Glucosinolate hydrolysis products in the middle part versus the core of the kohlrabi (Brassica oleracea var. gongylodes) bulb

Kohlrabi plants were grown in a controlled-environment chamber and harvested at maturity, and the swollen stem or bulb was divided into core, middle part and peel. Freeze-dried tissue was moistened and left for an hour so that the plant's own myrosinase could break down its glucosinolates, and the volatile products were then extracted and measured by GC-MS. Myrosinase alone gives isothiocyanates such as sulforaphane, whereas specifier proteins such as the epithiospecifier protein divert the reaction towards nitriles, so the products reflect both the glucosinolates present and the enzymes that act on them.

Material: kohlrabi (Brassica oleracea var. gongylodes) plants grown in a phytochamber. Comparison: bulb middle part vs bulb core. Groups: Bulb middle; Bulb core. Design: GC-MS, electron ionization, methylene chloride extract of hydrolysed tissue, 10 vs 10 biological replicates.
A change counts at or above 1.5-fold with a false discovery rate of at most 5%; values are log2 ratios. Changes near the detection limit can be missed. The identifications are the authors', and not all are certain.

Of 11 compounds tested, 9 were higher and none lower in “Bulb middle” than in “Bulb core”.

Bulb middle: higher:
- Iberin	+7.4, 10/10 agree
- Sulforaphane	+6.8, 10/10 agree
- 4-(Methylsulfinyl)butanenitrile	+5.1, 10/10 agree
- 5-(Methylsulfinyl)pentanenitrile	+4.3, 10/10 agree
- Phenethyl isothiocyanate	+2.7, 10/10 agree
- Iberverin	+2.6, 10/10 agree
- Erucin	+1.8, 10/10 agree
- 3-Phenylpropionitrile	+1.6, 10/10 agree
- Indole-3-acetonitrile	+0.8, 5/5 agree

Iberin and sulforaphane, the isothiocyanates of glucoiberin and glucoraphanin, are more than a hundred times higher in the middle part. Two methylsulfinylalkyl nitriles are about 20 to 35 times higher. The isothiocyanates rise more than the nitriles, so both the glucosinolate supply and the way they are broken down may differ.